Protein content of cultured primary human mammary luminal progenitor cells carrying a scrambled control shRNA (rows 1–530 of 5839)

Luminal progenitors are the cells of the breast epithelium that give rise to the milk-producing and duct-lining luminal cells. Here they were sorted from normal breast reduction tissue pooled from several donors, transduced in culture with a lentiviral non-targeting (scrambled) shRNA, and harvested about three days after transduction. They were the control for a CASP3 knockdown study.

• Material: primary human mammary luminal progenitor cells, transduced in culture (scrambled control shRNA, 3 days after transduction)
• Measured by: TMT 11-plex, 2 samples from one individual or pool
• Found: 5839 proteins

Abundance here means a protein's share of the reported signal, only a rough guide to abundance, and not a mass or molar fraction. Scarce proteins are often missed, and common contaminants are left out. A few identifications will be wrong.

gene_name	description	abundance (%)
MYH9	Myosin-9	1.3
PLEC	Plectin	1.3
AHNAK	Neuroblast differentiation-associated protein AHNAK	1.3
KRT19	Keratin, type I cytoskeletal 19	0.83
ACTB	Actin, cytoplasmic 1	0.81
FLNB	Filamin-B	0.8
KRT8	Keratin, type II cytoskeletal 8	0.77
KRT7	Keratin, type II cytoskeletal 7	0.64
ANXA2	Annexin A2	0.56
FLNA	Filamin-A	0.55
DSP	Desmoplakin	0.54
RRBP1	Ribosome-binding protein 1	0.52
PKM	Pyruvate kinase PKM	0.48
ENO1	Alpha-enolase	0.42
SPTAN1	Spectrin alpha chain, non-erythrocytic 1	0.42
EEF1A1	Elongation factor 1-alpha 1	0.4
GAPDH	Glyceraldehyde-3-phosphate dehydrogenase	0.39
EEF2	Elongation factor 2	0.35
P4HB	Protein disulfide-isomerase	0.35
TPM1	Tropomyosin alpha-1 chain	0.35
HSPA8	Heat shock cognate 71 kDa protein	0.35
TLN1	Talin-1	0.35
KRT18	Keratin, type I cytoskeletal 18	0.33
LMNA	Prelamin-A/C	0.33
ACTN4	Alpha-actinin-4	0.32
MSN	Moesin	0.29
TUBB	Tubulin beta chain	0.29
HSP90AB1	Heat shock protein HSP 90-beta	0.28
VCL	Vinculin	0.28
H3C1	Histone H3.1	0.27
HSP90B1	Endoplasmin	0.27
HSPA5	Endoplasmic reticulum chaperone BiP	0.27
PGK1	Phosphoglycerate kinase 1	0.26
IQGAP1	Ras GTPase-activating-like protein IQGAP1	0.25
PPL	Periplakin	0.25
SPTBN1	Spectrin beta chain, non-erythrocytic 1	0.25
CAST	Calpastatin	0.25
ALDH1A3	Retinaldehyde dehydrogenase 3	0.23
EZR	Ezrin	0.23
NCL	Nucleolin	0.23
ANXA1	Annexin A1	0.23
CFL1	Cofilin-1	0.22
VCP	Transitional endoplasmic reticulum ATPase	0.22
ALDOA	Fructose-bisphosphate aldolase A	0.21
TUBA1A	Tubulin alpha-1A chain	0.21
TAGLN2	Transgelin-2	0.21
PDIA3	Protein disulfide-isomerase A3	0.21
MAP4	Microtubule-associated protein 4	0.21
HNRNPU	Heterogeneous nuclear ribonucleoprotein U	0.2
LDHA	L-lactate dehydrogenase A chain	0.2
DYNC1H1	Cytoplasmic dynein 1 heavy chain 1	0.2
YWHAZ	14-3-3 protein zeta/delta	0.2
CAP1	Adenylyl cyclase-associated protein 1	0.19
FASN	Fatty acid synthase	0.19
HSP90AA1	Heat shock protein HSP 90-alpha	0.19
EPPK1	Epiplakin	0.18
H2BC5	Histone H2B type 1-D	0.18
PPIA	Peptidyl-prolyl cis-trans isomerase A	0.18
HSPD1	60 kDa heat shock protein, mitochondrial	0.17
CALD1	Caldesmon	0.17
TPM4	Tropomyosin alpha-4 chain	0.17
PYGB	Glycogen phosphorylase, brain form	0.16
CALR	Calreticulin	0.16
TPR	Nucleoprotein TPR	0.16
EPRS1	Bifunctional glutamate/proline--tRNA ligase	0.16
HSPA1B	Heat shock 70 kDa protein 1B	0.15
TPI1	Triosephosphate isomerase	0.15
HNRNPA2B1	Heterogeneous nuclear ribonucleoproteins A2/B1	0.15
KIF5B	Kinesin-1 heavy chain	0.15
RPL3	Large ribosomal subunit protein uL3	0.15
CLTC	Clathrin heavy chain 1	0.15
NUMA1	Nuclear mitotic apparatus protein 1	0.15
H4C1	Histone H4	0.15
STIP1	Stress-induced-phosphoprotein 1	0.14
CCT5	T-complex protein 1 subunit epsilon	0.14
RPL4	Large ribosomal subunit protein uL4	0.14
NPM1	Nucleophosmin	0.14
UBA1	Ubiquitin-like modifier-activating enzyme 1	0.14
ANXA3	Annexin A3	0.14
KTN1	Kinectin	0.14
HNRNPM	Heterogeneous nuclear ribonucleoprotein M	0.14
MVP	Major vault protein	0.14
HDLBP	Vigilin	0.14
SERPINB5	Serpin B5	0.14
HSPA9	Stress-70 protein, mitochondrial	0.14
TMSB4X	Thymosin beta-4	0.14
MYOF	Myoferlin	0.14
S100A6	Protein S100-A6	0.14
HSPA4	Heat shock 70 kDa protein 4	0.14
CTNNA1	Catenin alpha-1	0.14
HYOU1	Hypoxia up-regulated protein 1	0.13
IVL	Involucrin	0.13
PDIA4	Protein disulfide-isomerase A4	0.13
ACTN1	Alpha-actinin-1	0.13
RPS3A	Small ribosomal subunit protein eS1	0.13
PDIA6	Protein disulfide-isomerase A6	0.13
LIMA1	LIM domain and actin-binding protein 1	0.13
TKT	Transketolase	0.13
XRCC6	X-ray repair cross-complementing protein 6	0.13
GSN	Gelsolin	0.13
MACF1	Microtubule-actin cross-linking factor 1, isoforms 1/2/3/4/5	0.13
TNKS1BP1	182 kDa tankyrase-1-binding protein	0.13
NONO	Non-POU domain-containing octamer-binding protein	0.13
HNRNPC	Heterogeneous nuclear ribonucleoproteins C1/C2	0.13
HNRNPA1	Heterogeneous nuclear ribonucleoprotein A1	0.12
MYH14	Myosin-14	0.12
CCT2	T-complex protein 1 subunit beta	0.12
SFN	14-3-3 protein sigma	0.12
IDH1	Isocitrate dehydrogenase [NADP] cytoplasmic	0.12
RANBP2	E3 SUMO-protein ligase RanBP2	0.12
CCT8	T-complex protein 1 subunit theta	0.12
SFPQ	Splicing factor, proline- and glutamine-rich	0.12
H1-4	Histone H1.4	0.12
ATP5F1A	ATP synthase F(1) complex subunit alpha, mitochondrial	0.12
TGM2	Protein-glutamine gamma-glutamyltransferase 2	0.12
ANPEP	Aminopeptidase N	0.11
EIF3A	Eukaryotic translation initiation factor 3 subunit A	0.11
LGALS1	Galectin-1	0.11
CCT3	T-complex protein 1 subunit gamma	0.11
STMN1	Stathmin	0.11
MKI67	Proliferation marker protein Ki-67	0.11
DDX3X	ATP-dependent RNA helicase DDX3X	0.11
TALDO1	Transaldolase	0.11
AHNAK2	Protein AHNAK2	0.11
HSPB1	Heat shock protein beta-1	0.11
PGAM1	Phosphoglycerate mutase 1	0.11
ACLY	ATP-citrate synthase	0.11
HNRNPK	Heterogeneous nuclear ribonucleoprotein K	0.11
SND1	Staphylococcal nuclease domain-containing protein 1	0.11
WDR1	WD repeat-containing protein 1	0.11
YWHAE	14-3-3 protein epsilon	0.11
RPL5	Large ribosomal subunit protein uL18	0.11
SERBP1	SERPINE1 mRNA-binding protein 1	0.11
AKAP12	A-kinase anchor protein 12	0.11
FSCN1	Fascin	0.11
PDCD6IP	Programmed cell death 6-interacting protein	0.1
GSTP1	Glutathione S-transferase P	0.1
KHSRP	Far upstream element-binding protein 2	0.1
CCT4	T-complex protein 1 subunit delta	0.1
PLS3	Plastin-3	0.1
MYO6	Unconventional myosin-VI	0.1
PFKP	ATP-dependent 6-phosphofructokinase, platelet type	0.1
VDAC1	Non-selective voltage-gated ion channel VDAC1	0.1
MATR3	Matrin-3	0.1
HNRNPD	Heterogeneous nuclear ribonucleoprotein D0	0.1
PABPC1	Polyadenylate-binding protein 1	0.1
AARS1	Alanine--tRNA ligase, cytoplasmic	0.1
GOLGB1	Golgin subfamily B member 1	0.099
YWHAQ	14-3-3 protein theta	0.099
THBS1	Thrombospondin-1	0.098
FKBP4	Peptidyl-prolyl cis-trans isomerase FKBP4	0.095
EVPL	Envoplakin	0.094
PLIN3	Perilipin-3	0.093
RACK1	Small ribosomal subunit protein RACK1	0.093
LAMB3	Laminin subunit beta-3	0.092
PRDX1	Peroxiredoxin-1	0.092
EIF4G1	Eukaryotic translation initiation factor 4 gamma 1	0.092
PSMC2	26S proteasome regulatory subunit 7	0.092
MYL6	Myosin light polypeptide 6	0.092
EEA1	Early endosome antigen 1	0.092
FLNC	Filamin-C	0.092
LMNB1	Lamin-B1	0.092
MTHFD1	C-1-tetrahydrofolate synthase, cytoplasmic	0.091
RPS6	Small ribosomal subunit protein eS6	0.091
DCTN1	Dynactin subunit 1	0.09
ANXA5	Annexin A5	0.09
GARS1	Glycine--tRNA ligase	0.09
LAMC2	Laminin subunit gamma-2	0.09
RPS27A	Ubiquitin-ribosomal protein eS31 fusion protein	0.09
MDH2	Malate dehydrogenase, mitochondrial	0.089
IMMT	MICOS complex subunit MIC60	0.089
SEPTIN9	Septin-9	0.089
LRPPRC	Leucine-rich PPR motif-containing protein, mitochondrial	0.089
XRCC5	X-ray repair cross-complementing protein 5	0.089
PFN1	Profilin-1	0.089
RBMX	RNA-binding motif protein, X chromosome	0.088
EIF4A1	Eukaryotic initiation factor 4A-I	0.088
TCP1	T-complex protein 1 subunit alpha	0.088
RPL8	Large ribosomal subunit protein uL2	0.087
CCT6A	T-complex protein 1 subunit zeta	0.087
YWHAG	14-3-3 protein gamma	0.087
RPS4X	Small ribosomal subunit protein eS4, X isoform	0.087
RPL17	Large ribosomal subunit protein uL22	0.086
SOD1	Superoxide dismutase [Cu-Zn]	0.086
GDI2	Rab GDP dissociation inhibitor beta	0.086
CTSD	Cathepsin D	0.085
CNN3	Calponin-3	0.085
HSPH1	Heat shock protein 105 kDa	0.085
SSB	Lupus La protein	0.085
PPIB	Peptidyl-prolyl cis-trans isomerase B	0.084
HMGB1	High mobility group protein B1	0.084
SVIL	Supervillin	0.084
LRRFIP1	Leucine-rich repeat flightless-interacting protein 1	0.083
NPEPPS	Puromycin-sensitive aminopeptidase	0.083
CCT7	T-complex protein 1 subunit eta	0.082
ILF3	Interleukin enhancer-binding factor 3	0.082
PA2G4	Proliferation-associated protein 2G4	0.082
ACTC1	Actin, alpha cardiac muscle 1	0.081
CORO1C	Coronin-1C	0.081
PSMC5	26S proteasome regulatory subunit 8	0.081
PSMC3	26S proteasome regulatory subunit 6A	0.08
UGP2	UTP--glucose-1-phosphate uridylyltransferase	0.08
RPS3	Small ribosomal subunit protein uS3	0.08
CSDE1	Cold shock domain-containing protein E1	0.079
PRRC2C	Protein PRRC2C	0.079
ITGB1	Integrin beta-1	0.079
ARCN1	Coatomer subunit delta	0.079
CTNND1	Catenin delta-1	0.079
CRYBG1	Beta/gamma crystallin domain-containing protein 1	0.079
RPL6	Large ribosomal subunit protein eL6	0.079
YWHAH	14-3-3 protein eta	0.079
RPL14	Large ribosomal subunit protein eL14	0.079
GOLGA4	Golgin subfamily A member 4	0.079
RPS19	Small ribosomal subunit protein eS19	0.079
RDX	Radixin	0.078
GPI	Glucose-6-phosphate isomerase	0.078
TARS1	Threonine--tRNA ligase 1, cytoplasmic	0.078
RPL13	Large ribosomal subunit protein eL13	0.078
DPYSL2	Dihydropyrimidinase-related protein 2	0.077
TRIM28	Transcription intermediary factor 1-beta	0.077
CSRP1	Cysteine and glycine-rich protein 1	0.077
EPS8L2	Epidermal growth factor receptor kinase substrate 8-like protein 2	0.076
DDX5	Probable ATP-dependent RNA helicase DDX5	0.076
FLII	Protein flightless-1 homolog	0.076
CKAP4	Cytoskeleton-associated protein 4	0.076
CALM3	Calmodulin-3	0.076
DDX1	ATP-dependent RNA helicase DDX1	0.076
NASP	Nuclear autoantigenic sperm protein	0.076
LASP1	LIM and SH3 domain protein 1	0.075
MYH10	Myosin-10	0.075
EEF1D	Elongation factor 1-delta	0.075
RPS7	Small ribosomal subunit protein eS7	0.074
HADHA	Trifunctional enzyme subunit alpha, mitochondrial	0.074
TAGLN	Transgelin	0.074
TMOD3	Tropomodulin-3	0.074
MARCKS	Myristoylated alanine-rich C-kinase substrate	0.073
COTL1	Coactosin-like protein	0.073
DIAPH1	Protein diaphanous homolog 1	0.073
RPL10	Large ribosomal subunit protein uL16	0.073
LMO7	LIM domain only protein 7	0.072
RPS16	Small ribosomal subunit protein uS9	0.072
HNRNPR	Heterogeneous nuclear ribonucleoprotein R	0.072
CLIC1	Chloride intracellular channel protein 1	0.072
HSD17B4	Peroxisomal multifunctional enzyme type 2	0.071
S100A11	Protein S100-A11	0.071
GART	Trifunctional purine biosynthetic protein adenosine-3	0.071
TES	Testin	0.071
PRKDC	DNA-dependent protein kinase catalytic subunit	0.071
S100A10	Protein S100-A10	0.071
ATP5F1B	ATP synthase F(1) complex subunit beta, mitochondrial	0.071
RPS9	Small ribosomal subunit protein uS4	0.07
RPL29	Large ribosomal subunit protein eL29	0.07
ST13	Hsc70-interacting protein	0.07
ZNF185	Zinc finger protein 185	0.07
LMNB2	Lamin-B2	0.069
RPS8	Small ribosomal subunit protein eS8	0.069
RPS2	Small ribosomal subunit protein uS5	0.069
LDHB	L-lactate dehydrogenase B chain	0.069
H1-5	Histone H1.5	0.069
COPA	Coatomer subunit alpha	0.069
HSPE1	10 kDa heat shock protein, mitochondrial	0.068
HNRNPL	Heterogeneous nuclear ribonucleoprotein L	0.068
JUP	Junction plakoglobin	0.068
LARS1	Leucine--tRNA ligase, cytoplasmic	0.068
RPL7	Large ribosomal subunit protein uL30	0.068
RPL7A	Large ribosomal subunit protein eL8	0.068
RPL24	Large ribosomal subunit protein eL24	0.068
DSTN	Destrin	0.068
DST	Dystonin	0.068
RPS24	Small ribosomal subunit protein eS24	0.067
ANXA6	Annexin A6	0.067
RPS13	Small ribosomal subunit protein uS15	0.067
RPN1	Dolichyl-diphosphooligosaccharide--protein glycosyltransferase subunit 1	0.067
TJP1	Tight junction protein 1	0.067
PAFAH1B1	Platelet-activating factor acetylhydrolase IB subunit beta	0.067
PKP3	Plakophilin-3	0.066
GANAB	Neutral alpha-glucosidase AB	0.065
YARS1	Tyrosine--tRNA ligase, cytoplasmic	0.065
PARP1	Poly [ADP-ribose] polymerase 1	0.065
CTTN	Src substrate cortactin	0.065
CNN2	Calponin-2	0.065
MYL12B	Myosin regulatory light chain 12B	0.065
HNRNPUL2	Heterogeneous nuclear ribonucleoprotein U-like protein 2	0.065
TJP2	Tight junction protein 2	0.064
SYNCRIP	Heterogeneous nuclear ribonucleoprotein Q	0.064
RPL15	Large ribosomal subunit protein eL15	0.064
PALLD	Palladin	0.064
PGD	6-phosphogluconate dehydrogenase, decarboxylating	0.064
BAIAP2	BAR/IMD domain-containing adapter protein 2	0.063
MYO1B	Unconventional myosin-Ib	0.063
SH3GL1	Endophilin-A2	0.063
H2AX	Histone H2AX	0.062
COPB2	Coatomer subunit beta'	0.062
RPL35	Large ribosomal subunit protein uL29	0.062
PTBP1	Polypyrimidine tract-binding protein 1	0.062
OLA1	Obg-like ATPase 1	0.062
ANXA11	Annexin A11	0.062
NME2	Nucleoside diphosphate kinase B	0.062
SMC2	Structural maintenance of chromosomes protein 2	0.061
LRRC59	Leucine-rich repeat-containing protein 59	0.061
PPA1	Inorganic pyrophosphatase	0.061
RPS11	Small ribosomal subunit protein uS17	0.061
TXN	Thioredoxin	0.061
RPLP0	Large ribosomal subunit protein uL10	0.061
CDC37	Hsp90 co-chaperone Cdc37	0.06
NUDC	Nuclear migration protein nudC	0.06
RUVBL2	RuvB-like 2	0.06
ROCK2	Rho-associated protein kinase 2	0.06
NES	Nestin	0.06
CD2AP	CD2-associated protein	0.06
SMC3	Structural maintenance of chromosomes protein 3	0.06
DHX9	ATP-dependent RNA helicase A	0.06
CLTB	Clathrin light chain B	0.06
RAD50	DNA repair protein RAD50	0.06
CAPN1	Calpain-1 catalytic subunit	0.059
EIF2S2	Eukaryotic translation initiation factor 2 subunit 2	0.059
SEPTIN7	Septin-7	0.059
FUBP1	Far upstream element-binding protein 1	0.059
RPL23	Large ribosomal subunit protein uL14	0.059
ACTR3	Actin-related protein 3	0.059
TRIM16	Tripartite motif-containing protein 16	0.059
SLK	STE20-like serine/threonine-protein kinase	0.059
TPT1	Translationally-controlled tumor protein	0.059
KLC1	Kinesin light chain 1	0.059
SMC1A	Structural maintenance of chromosomes protein 1A	0.058
AHCY	Adenosylhomocysteinase	0.058
CAVIN1	Caveolae-associated protein 1	0.058
ITGB4	Integrin beta-4	0.058
GLOD4	Glyoxalase domain-containing protein 4	0.058
DARS1	Aspartate--tRNA ligase, cytoplasmic	0.058
EEF1B2	Elongation factor 1-beta	0.057
EEF1G	Elongation factor 1-gamma	0.057
CANX	Calnexin	0.057
RPS20	Small ribosomal subunit protein uS10	0.057
EHD1	EH domain-containing protein 1	0.057
SMC4	Structural maintenance of chromosomes protein 4	0.057
RPL18A	Large ribosomal subunit protein eL20	0.057
BTF3	Transcription factor BTF3	0.057
CLIP1	CAP-Gly domain-containing linker protein 1	0.057
RPL28	Large ribosomal subunit protein eL28	0.057
MAP1B	Microtubule-associated protein 1B	0.057
MPRIP	Myosin phosphatase Rho-interacting protein	0.057
RPL35A	Large ribosomal subunit protein eL33	0.057
FKBP3	Peptidyl-prolyl cis-trans isomerase FKBP3	0.057
PPP2R1A	Serine/threonine-protein phosphatase 2A 65 kDa regulatory subunit A alpha isoform	0.056
RPL26	Large ribosomal subunit protein uL24	0.056
PCBP1	Poly(rC)-binding protein 1	0.056
TUBB4B	Tubulin beta-4B chain	0.056
RTCB	RNA-splicing ligase RtcB homolog	0.056
USP14	Ubiquitin carboxyl-terminal hydrolase 14	0.056
DBN1	Drebrin	0.056
CNDP2	Cytosolic non-specific dipeptidase	0.056
PLOD2	Procollagen-lysine,2-oxoglutarate 5-dioxygenase 2	0.056
ANXA4	Annexin A4	0.056
DDX21	Nucleolar RNA helicase 2	0.056
ARHGDIA	Rho GDP-dissociation inhibitor 1	0.056
MDH1	Malate dehydrogenase, cytoplasmic	0.055
LAD1	Ladinin-1	0.055
PSMC1	26S proteasome regulatory subunit 4	0.055
HK1	Hexokinase-1	0.055
PARK7	Parkinson disease protein 7	0.055
ATIC	Bifunctional purine biosynthesis protein ATIC	0.055
TUFM	Elongation factor Tu, mitochondrial	0.055
RPL21	Large ribosomal subunit protein eL21	0.055
VASP	Vasodilator-stimulated phosphoprotein	0.055
ADAR	Double-stranded RNA-specific adenosine deaminase	0.054
EHD4	EH domain-containing protein 4	0.054
PSAP	Prosaposin	0.054
HARS1	Histidine--tRNA ligase, cytoplasmic	0.054
HNRNPH1	Heterogeneous nuclear ribonucleoprotein H	0.054
FHL2	Four and a half LIM domains protein 2	0.054
RNH1	Ribonuclease inhibitor	0.054
IDH2	Isocitrate dehydrogenase [NADP], mitochondrial	0.054
DYNC1LI2	Cytoplasmic dynein 1 light intermediate chain 2	0.053
UBA6	Ubiquitin-like modifier-activating enzyme 6	0.053
CA2	Carbonic anhydrase 2	0.053
FH	Fumarate hydratase, mitochondrial	0.053
RPL34	Large ribosomal subunit protein eL34	0.053
STRAP	Serine-threonine kinase receptor-associated protein	0.053
KPNB1	Importin subunit beta-1	0.053
DNM2	Dynamin-2	0.053
SEC31A	Protein transport protein Sec31A	0.053
CAPRIN1	Caprin-1	0.052
RPL10A	Large ribosomal subunit protein uL1	0.052
SMARCA5	SWI/SNF-related matrix-associated actin-dependent regulator of chromatin subfamily A member 5	0.052
ADIRF	Adipogenesis regulatory factor	0.052
DECR1	2,4-dienoyl-CoA reductase [(3E)-enoyl-CoA-producing], mitochondrial	0.052
HNRNPUL1	Heterogeneous nuclear ribonucleoprotein U-like protein 1	0.052
SERPINB1	Leukocyte elastase inhibitor	0.052
DPP3	Dipeptidyl peptidase 3	0.052
RPS17	Small ribosomal subunit protein eS17	0.052
ACO2	Aconitate hydratase, mitochondrial	0.052
HMGN2	Non-histone chromosomal protein HMG-17	0.052
PRKCSH	Glucosidase 2 subunit beta	0.052
CAPZB	F-actin-capping protein subunit beta	0.052
RPS5	Small ribosomal subunit protein uS7	0.052
TPD52L2	Tumor protein D54	0.052
PDLIM5	PDZ and LIM domain protein 5	0.052
PTMA	Prothymosin alpha	0.051
RANGAP1	Ran GTPase-activating protein 1	0.051
SMS	Spermine synthase	0.051
GTF2I	General transcription factor II-I	0.051
RPLP2	Large ribosomal subunit protein P2	0.051
SPTBN2	Spectrin beta chain, non-erythrocytic 2	0.051
PSMD11	26S proteasome non-ATPase regulatory subunit 11	0.051
ATXN2L	Ataxin-2-like protein	0.051
FUS	RNA-binding protein FUS	0.051
USO1	General vesicular transport factor p115	0.051
PAK2	Serine/threonine-protein kinase PAK 2	0.051
NAP1L4	Nucleosome assembly protein 1-like 4	0.05
CALU	Calumenin	0.05
DDX17	Probable ATP-dependent RNA helicase DDX17	0.05
MACROH2A1	Core histone macro-H2A.1	0.05
VDAC2	Non-selective voltage-gated ion channel VDAC2	0.05
MYO1C	Unconventional myosin-Ic	0.05
PDLIM1	PDZ and LIM domain protein 1	0.05
PDLIM7	PDZ and LIM domain protein 7	0.05
TOMM70	Mitochondrial import receptor subunit TOM70	0.05
PSMA7	Proteasome subunit alpha type-7	0.049
PHB1	Prohibitin 1	0.049
SERPINH1	Serpin H1	0.049
ARPC3	Actin-related protein 2/3 complex subunit 3	0.049
SCEL	Sciellin	0.049
ANP32A	Acidic leucine-rich nuclear phosphoprotein 32 family member A	0.049
FN1	Fibronectin	0.049
EIF3H	Eukaryotic translation initiation factor 3 subunit H	0.049
SLC25A5	ADP/ATP translocase 2	0.049
ADRM1	Proteasomal ubiquitin receptor ADRM1	0.049
MAPRE1	Microtubule-associated protein RP/EB family member 1	0.049
UTRN	Utrophin	0.049
EIF1AX	Eukaryotic translation initiation factor 1A, X-chromosomal	0.049
PHB2	Prohibitin-2	0.048
GPD2	Glycerol-3-phosphate dehydrogenase, mitochondrial	0.048
PYGL	Glycogen phosphorylase, liver form	0.048
SET	Protein SET	0.048
PACSIN2	Protein kinase C and casein kinase substrate in neurons protein 2	0.048
NAMPT	Nicotinamide phosphoribosyltransferase	0.048
CAD	Multifunctional protein CAD	0.048
YWHAB	14-3-3 protein beta/alpha	0.048
LTA4H	Leukotriene A-4 hydrolase	0.048
ATP1A1	Sodium/potassium-transporting ATPase subunit alpha-1	0.048
NAA15	N-alpha-acetyltransferase 15, NatA auxiliary subunit	0.048
TUBB6	Tubulin beta-6 chain	0.048
UAP1	UDP-N-acetylhexosamine pyrophosphorylase	0.047
RSL1D1	Ribosomal L1 domain-containing protein 1	0.047
GCN1	Stalled ribosome sensor GCN1	0.047
HNRNPA3	Heterogeneous nuclear ribonucleoprotein A3	0.047
ABCE1	ATP-binding cassette sub-family E member 1	0.047
PXN	Paxillin	0.047
RTRAF	RNA transcription, translation and transport factor protein	0.047
RARS1	Arginine--tRNA ligase, cytoplasmic	0.047
UPF1	Regulator of nonsense transcripts 1	0.047
SF3B2	Splicing factor 3B subunit 2	0.047
PUF60	Poly(U)-binding-splicing factor PUF60	0.047
CCDC6	Coiled-coil domain-containing protein 6	0.047
PSMA5	Proteasome subunit alpha type-5	0.046
PSMD12	26S proteasome non-ATPase regulatory subunit 12	0.046
RAI14	Ankycorbin	0.046
STK10	Serine/threonine-protein kinase 10	0.046
ACOT7	Cytosolic acyl coenzyme A thioester hydrolase	0.046
PAICS	Bifunctional phosphoribosylaminoimidazole carboxylase/phosphoribosylaminoimidazole succinocarboxamide synthetase	0.046
MT2A	Metallothionein-2	0.046
DNAJA1	DnaJ homolog subfamily A member 1	0.046
TPD52	Tumor protein D52	0.046
DLD	Dihydrolipoyl dehydrogenase, mitochondrial	0.046
UACA	Uveal autoantigen with coiled-coil domains and ankyrin repeats	0.046
SNX6	Sorting nexin-6	0.046
MCM4	DNA replication licensing factor MCM4	0.045
EIF2S3	Eukaryotic translation initiation factor 2 subunit 3	0.045
H1-2	Histone H1.2	0.045
DHX15	ATP-dependent RNA helicase DHX15	0.045
TOP2A	DNA topoisomerase 2-alpha	0.045
ABCF1	ATP-binding cassette sub-family F member 1	0.045
RPL18	Large ribosomal subunit protein eL18	0.045
IMPDH2	Inosine-5'-monophosphate dehydrogenase 2	0.045
RPL23A	Large ribosomal subunit protein uL23	0.045
HDGF	Hepatoma-derived growth factor	0.045
DCTN2	Dynactin subunit 2	0.045
PCNA	Proliferating cell nuclear antigen	0.045
BZW1	eIF5-mimic protein 2	0.045
NIBAN2	Protein Niban 2	0.045
PSMA6	Proteasome subunit alpha type-6	0.045
H1-3	Histone H1.3	0.044
RUVBL1	RuvB-like 1	0.044
JPT2	Jupiter microtubule associated homolog 2	0.044
MYO1E	Unconventional myosin-Ie	0.044
RPL12	Large ribosomal subunit protein uL11	0.044
RPL32	Large ribosomal subunit protein eL32	0.044
RCC2	Protein RCC2	0.044
RPS23	Small ribosomal subunit protein uS12	0.044
VARS1	Valine--tRNA ligase	0.044
TMED10	Transmembrane emp24 domain-containing protein 10	0.044
EIF3B	Eukaryotic translation initiation factor 3 subunit B	0.044
SCP2	Sterol carrier protein 2	0.043
NUCB1	Nucleobindin-1	0.043
RPSA	Small ribosomal subunit protein uS2	0.043
RPS10	Small ribosomal subunit protein eS10	0.043
PSMD1	26S proteasome non-ATPase regulatory subunit 1	0.043
HNRNPAB	Heterogeneous nuclear ribonucleoprotein A/B	0.043
AIMP1	Aminoacyl tRNA synthase complex-interacting multifunctional protein 1	0.043
SAFB	Scaffold attachment factor B1	0.043
PITRM1	Presequence protease, mitochondrial	0.043
SHMT2	Serine hydroxymethyltransferase, mitochondrial	0.043
FDPS	Farnesyl pyrophosphate synthase	0.043
PSMC6	26S proteasome regulatory subunit 10B	0.043
DDX39A	ATP-dependent RNA helicase DDX39A	0.043
AHSA1	Activator of 90 kDa heat shock protein ATPase homolog 1	0.043
ERP29	Endoplasmic reticulum resident protein 29	0.042
HMGCS1	Hydroxymethylglutaryl-CoA synthase, cytoplasmic	0.042
CHCHD3	MICOS complex subunit MIC19	0.042
TRIM25	E3 ubiquitin/ISG15 ligase TRIM25	0.042
PSMA1	Proteasome subunit alpha type-1	0.042
CACYBP	Calcyclin-binding protein	0.042
CBX3	Chromobox protein homolog 3	0.042
PPP1R12A	Protein phosphatase 1 regulatory subunit 12A	0.042
NARS1	Asparagine--tRNA ligase, cytoplasmic	0.042
CARS1	Cysteine--tRNA ligase, cytoplasmic	0.042
RALY	RNA-binding protein Raly	0.042
UBAP2L	Ubiquitin-associated protein 2-like	0.042
SERPINB6	Serpin B6	0.042
CAPN2	Calpain-2 catalytic subunit	0.042
GLUD1	Glutamate dehydrogenase 1, mitochondrial	0.042
GBP1	Guanylate-binding protein 1	0.042
LGALS3	Galectin-3	0.042
SARG	Specifically androgen-regulated gene protein	0.042
CPNE3	Copine-3	0.042
PRDX6	Peroxiredoxin-6	0.042
GLS	Glutaminase kidney isoform, mitochondrial	0.042
CAPG	Macrophage-capping protein	0.041
RPL9	Large ribosomal subunit protein uL6	0.041

Luminal epithelial keratins (KRT19, KRT8, KRT7, KRT18), desmoplakin and periplakin rank high, as does ALDH1A3, an enzyme often used to mark luminal progenitors. Because the cells were expanded on collagen in a growth-factor-rich medium, their proteome may differ from that of the same cells in the breast. Both replicates come from a single pool of donor cells, so they do not capture donor-to-donor variation.